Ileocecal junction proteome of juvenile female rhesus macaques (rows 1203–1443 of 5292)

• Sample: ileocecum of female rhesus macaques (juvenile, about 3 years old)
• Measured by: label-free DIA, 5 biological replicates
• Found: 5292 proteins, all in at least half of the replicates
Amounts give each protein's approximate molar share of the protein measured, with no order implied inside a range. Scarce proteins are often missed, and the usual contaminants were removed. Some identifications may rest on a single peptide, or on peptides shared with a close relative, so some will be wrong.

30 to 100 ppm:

| Id | Description |
| --- | --- |
| A0A0H4LFI5 | Immunglobulin light chain variable region |
| A0A1D5Q088 |  |
| A0A1D5Q2L0 |  |
| A0A1D5Q3M8 |  |
| A0A1D5Q3W5 |  |
| A0A1D5Q4F9 |  |
| A0A1D5Q5J0 |  |
| A0A1D5Q6B6 | Large ribosomal subunit protein eL24 |
| A0A1D5Q7D1 |  |
| A0A1D5Q7F7 |  |
| A0A1D5Q7Z2 |  |
| A0A1D5Q9P4 |  |
| A0A1D5Q9Z0 |  |
| A0A1D5QDE4 |  |
| A0A1D5QDY1 |  |
| A0A1D5QG24 |  |
| A0A1D5QGI9 |  |
| A0A1D5QJB5 |  |
| A0A1D5QK01 |  |
| A0A1D5QMF5 |  |
| A0A1D5QNV5 |  |
| A0A1D5QQE1 |  |
| A0A1D5QQR3 |  |
| A0A1D5QTJ0 |  |
| A0A1D5QTZ3 |  |
| A0A1D5QUF4 |  |
| A0A1D5R039 |  |
| A0A1D5R0P8 |  |
| A0A1D5R3L5 |  |
| A0A1D5R3X8 |  |
| A0A1D5R5H2 |  |
| A0A1D5R5M1 |  |
| A0A1D5R5X7 |  |
| A0A1D5R907 |  |
| A0A1D5RD58 |  |
| A0A1D5RDY2 |  |
| A0A1D5RF77 |  |
| A0A1D5RKP9 |  |
| A0A1D5RL49 |  |
| AARS1 | Alanine--tRNA ligase |
| ABCF1 | ATP binding cassette subfamily F member 1 |
| ACAT2 | Acetyl-CoA acetyltransferase 2 |
| ACLY | ATP-citrate synthase |
| ACOT13 | Acyl-coenzyme A thioesterase 13 |
| ACTA1 | Actin, alpha skeletal muscle |
| ADK | Adenosine kinase |
| ADSS2 | Adenylosuccinate synthetase isozyme 2 |
| AGL | Glycogen debranching enzyme |
| AHNAK2 | Protein AHNAK2 |
| AMN | Protein amnionless |
| AP2A1 | AP-2 complex subunit alpha |
| AP2M1 | AP-2 complex subunit mu |
| APEH | Acylamino-acid-releasing enzyme |
| ARF5 | ADP-ribosylation factor |
| ARL8A | ADP-ribosylation factor-like protein 8A |
| ARPC1A | Actin-related protein 2/3 complex subunit |
| ARRB1 | Beta-arrestin-1 |
| ATP1B3 | Sodium/potassium-transporting ATPase subunit beta |
| ATP6V1A | V-type proton ATPase catalytic subunit A |
| BCLAF1 | BCL2 associated transcription factor 1 |
| C2orf72 | Uncharacterized protein C2orf72 |
| CANT1 | Soluble calcium-activated nucleotidase 1 |
| CD36 | Platelet glycoprotein 4 |
| CDA | Cytidine deaminase |
| CDH13 | Cadherin-13 |
| CDK1 | Cyclin dependent kinase 1 |
| CDK5 | Cyclin-dependent kinase 5 |
| CHMP5 | Charged multivesicular body protein 5 |
| CLEC3B | C-type lectin domain family 3 member B |
| CLNS1A | Methylosome subunit pICln |
| CLPP | ATP-dependent Clp protease proteolytic subunit |
| CNP | 2',3'-cyclic-nucleotide 3'-phosphodiesterase |
| COX7C | Cytochrome c oxidase subunit 7C, mitochondrial |
| CPSF6 | Cleavage and polyadenylation specificity factor subunit 6 |
| CRIP1 | Cysteine-rich protein 1 |
| CRK | Adapter molecule crk |
| CTTN | Src substrate cortactin |
| CYB5B | Cytochrome b5 type B |
| DCTN1 | Dynactin subunit 1 |
| DCTN3 | Dynactin subunit 3 |
| DCXR | L-xylulose reductase |
| DERL1 | Derlin |
| DHODH | Haptoglobin |
| DHRS4 | Dehydrogenase/reductase SDR family member 4 |
| DNAJB1 | DnaJ heat shock protein family (Hsp40) member B1 |
| EFEMP1 | EGF-containing fibulin-like extracellular matrix protein 1 |
| EFTUD2 | 116 kDa U5 small nuclear ribonucleoprotein component |
| EGK_00497 | Importin subunit alpha |
| EGK_02625 | Mitochondrial antiviral-signaling protein |
| EGK_02797 | tRNA (uracil-5-)-methyltransferase homolog A |
| EGK_03638 | LIM zinc-binding domain-containing protein |
| EGK_03827 | Prolow-density lipoprotein receptor-related protein 1 |
| EGK_04259 | Cytochrome c oxidase subunit |
| EGK_04825 | Aspartyl aminopeptidase |
| EGK_06529 | Tripeptidyl-peptidase 1 |
| EGK_06591 | Alpha-aminoadipic semialdehyde dehydrogenase |
| EGK_08060 | Mitochondrial 2-oxoglutarate/malate carrier protein |
| EGK_09507 | AFG3-like protein 2 |
| EGK_10515 | Tubulin-folding cofactor B |
| EGK_10563 | 26S proteasome non-ATPase regulatory subunit 8 |
| EGK_14023 | Nicotinamide phosphoribosyltransferase |
| EGK_16447 | Complement component C7 |
| EGK_16508 | Actin, cytoplasmic 1 |
| EGK_18954 | Transcription elongation factor |
| EGK_19765 | small monomeric GTPase |
| EGK_20384 | Peptidyl-prolyl cis-trans isomerase D |
| EGK_21345 | Ig-like domain-containing protein |
| EIF3A | Eukaryotic translation initiation factor 3 subunit A |
| EIF3D | Eukaryotic translation initiation factor 3 subunit D |
| EIF3F | Eukaryotic translation initiation factor 3 subunit F |
| EPB41L3 | Erythrocyte membrane protein band 4.1 like 3 |
| F11R | Junctional adhesion molecule A |
| F6PTJ8 |  |
| F6QDA6 |  |
| F6T5K3 |  |
| F6TM49 |  |
| F6WYP5 |  |
| F6YNZ9 |  |
| F6ZD52 |  |
| F7BZB2 |  |
| F7C0H2 |  |
| F7CSP8 |  |
| F7CYP9 |  |
| F7DT48 |  |
| F7F1P8 |  |
| F7HMG3 |  |
| FARSB | Phenylalanine--tRNA ligase beta subunit |
| FBP1 | Fructose-1,6-bisphosphatase 1 |
| FH | Fumarate hydratase, mitochondrial |
| FIS1 | Claudin |
| FKBP1A | peptidylprolyl isomerase |
| FUBP3 | Far upstream element-binding protein 3 |
| G7N6T5 |  |
| G7NSK0 |  |
| GLRX3 | Glutaredoxin-3 |
| GNG12 | Guanine nucleotide-binding protein subunit gamma |
| GOLM1 | Golgi membrane protein 1 |
| GPX1 | Glutathione peroxidase |
| GSPT1 | Eukaryotic peptide chain release factor GTP-binding subunit ERF3A isoform 1 |
| GSS | Glutathione synthetase |
| H9FUK7 |  |
| HAGH | Hydroxyacylglutathione hydrolase, mitochondrial |
| HDGF | Heparin binding growth factor |
| HEBP1 | Heme-binding protein 1 |
| HRSP12 | 2-iminobutanoate/2-iminopropanoate deaminase |
| HSDL2 | Hydroxysteroid dehydrogenase-like protein 2 |
| HSPB8 | Heat shock protein beta-8 |
| IARS2 | Isoleucine--tRNA ligase, mitochondrial |
| ICE1 | Interactor of little elongation complex ELL subunit 1 |
| IDH3G | Isocitrate dehydrogenase [NAD] subunit, mitochondrial |
| ITGB4 | Integrin beta |
| ITLN1 | Intelectin 1 |
| KHDRBS3 | KH RNA binding domain containing, signal transduction associated 3 |
| KIF5B | Kinesin-like protein |
| KPNA7 | Importin subunit alpha |
| LIMS2 | LIM and senescent cell antigen-like-containing domain protein |
| LMAN1 | Lectin, mannose binding 1 |
| LOC702046 | Serpin B6 |
| LOC711104 | RNA-binding protein Luc7-like |
| LOC711174 | Large ribosomal subunit protein eL21 |
| LOC714514 | Complement C3 |
| LPCAT3 | Lysophospholipid acyltransferase 5 |
| LSM6 | U6 snRNA-associated Sm-like protein LSm6 |
| MAP3K3 | mitogen-activated protein kinase kinase kinase |
| MAT2B | Methionine adenosyltransferase 2 subunit beta |
| MESD | LRP chaperone MESD |
| MIA3 | Transport and Golgi organization protein 1 homolog |
| MRPL17 | Large ribosomal subunit protein bL17m |
| MRRF | Ribosome-recycling factor, mitochondrial |
| MTPN | Myotrophin |
| MYO1F | Myosin IF |
| MYOF | Myoferlin |
| NAPRT | Nicotinate phosphoribosyltransferase |
| NARS1 | Asparagine--tRNA ligase, cytoplasmic |
| ND3 | NADH-ubiquinone oxidoreductase chain 3 |
| NDUFA12 | NADH dehydrogenase [ubiquinone] 1 alpha subcomplex subunit 12 |
| NDUFS4 | NADH dehydrogenase [ubiquinone] iron-sulfur protein 4, mitochondrial |
| NECAP1 | Adaptin ear-binding coat-associated protein 1 |
| NIBAN1 | Niban apoptosis regulator 1 |
| NIPBL | Nipped-B protein |
| NME3 | Nucleoside diphosphate kinase |
| NSDHL | Sterol-4-alpha-carboxylate 3-dehydrogenase, decarboxylating |
| PABPC5 | Polyadenylate-binding protein 5 |
| PAICS | Bifunctional phosphoribosylaminoimidazole carboxylase/phosphoribosylaminoimidazole succinocarboxamide synthetase |
| PCNP | PEST proteolytic signal-containing nuclear protein |
| PCYOX1 | Prenylcysteine oxidase 1 |
| PDAP1 | PDGFA associated protein 1 |
| PFKP | ATP-dependent 6-phosphofructokinase |
| PITPNA | Phosphatidylinositol transfer protein alpha isoform |
| PML | Protein PML |
| POLR3C | DNA-directed RNA polymerase III subunit RPC3 |
| PRPF19 | Pre-mRNA-processing factor 19 |
| PRPSAP2 | Phosphoribosyl pyrophosphate synthase-associated protein 2 |
| PSMC4 | 26S proteasome regulatory subunit 6B |
| PSMC6 | 26S proteasome regulatory subunit 10B |
| PSMD5 | 26S proteasome non-ATPase regulatory subunit 5 |
| PTBP2 | Polypyrimidine tract-binding protein 2 |
| RAB13 | Ras-related protein Rab-13 |
| RAB1A | RAB1A, member RAS onco family |
| RAB5C | small monomeric GTPase |
| RALBP1 | RalA-binding protein 1 |
| RAP1A | small monomeric GTPase |
| RAVER1 | Ribonucleoprotein PTB-binding 1 |
| RBBP9 | Serine hydrolase RBBP9 |
| RER1 | Protein RER1 |
| RHOG | Rho-related GTP-binding protein RhoG |
| RPLP1 | Large ribosomal subunit protein P1 |
| SAP18 | Histone deacetylase complex subunit SAP18 |
| SARNP | SAP domain-containing ribonucleoprotein |
| SBDS | Ribosome maturation protein SBDS |
| SEC23B | Protein transport protein SEC23 |
| SEC61B | Protein transport protein Sec61 subunit beta |
| SEPTIN11 | Septin |
| SERPINB1 | Leukocyte elastase inhibitor |
| SERPING1 | Plasma protease C1 inhibitor |
| SF3A1 | Splicing factor 3A subunit 1 |
| SKP1 | Serine/threonine-protein phosphatase |
| SLC25A1 | Tricarboxylate transport protein, mitochondrial |
| SLC25A12 | Calcium-binding mitochondrial carrier protein Aralar1 |
| SNX1 | Sorting nexin-1 |
| SORD | Sorbitol dehydrogenase |
| SSB | La ribonucleoprotein |
| SSRP1 | FACT complex subunit SSRP1 |
| STRBP | Spermatid perinuclear RNA-binding protein |
| STX7 | Syntaxin-7 |
| SYNPO2 | Synaptopodin-2 isoform b |
| TFAM | Transcription factor A, mitochondrial |
| TMEM167A | Protein kish |
| TMEM205 | Transmembrane protein 205 |
| TMOD3 | Tropomodulin-3 |
| TPP2 | Tripeptidyl-peptidase 2 |
| TPPP | Tubulin polymerization-promoting protein |
| U2AF1 | U2 small nuclear RNA auxiliary factor 1 |
| UBA2 | SUMO-activating enzyme subunit 2 |
| UBE2D1 | CDGSH iron-sulfur domain-containing protein 1 |
| UBL5 | Ubiquitin-like protein 5 |
| UFC1 | Ubiquitin-fold modifier-conjugating enzyme 1 |
| USP14 | Ubiquitin carboxyl-terminal hydrolase |
| VIL1 | Villin-1 |
| WIPF1 | WAS/WASL interacting protein family member 1 |
| YARS1 | Tyrosine--tRNA ligase |